Urea transporter 2 (Slc14a2), Mus musculus

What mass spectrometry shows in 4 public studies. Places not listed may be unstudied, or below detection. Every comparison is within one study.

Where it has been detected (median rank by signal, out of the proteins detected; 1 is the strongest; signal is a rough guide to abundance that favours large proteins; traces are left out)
- stomach	no. 4100 of 8000 (2 studies, 3200 to 4900)
- kidney	no. 5500 of 8200 (3 studies, 4100 to 5700)
- liver	no. 6700 of 11000 (1 study)

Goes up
- brain of C57BL/6J mice; 4 weeks vs 1 week of age: 1.8× (n=9)
- kidney of C57BL/6J mice; 4 weeks vs 1 week of age: 2.5× (n=10)

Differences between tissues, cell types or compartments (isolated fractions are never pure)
- Mus musculus; kidney vs brain: 3.7× higher (n=2)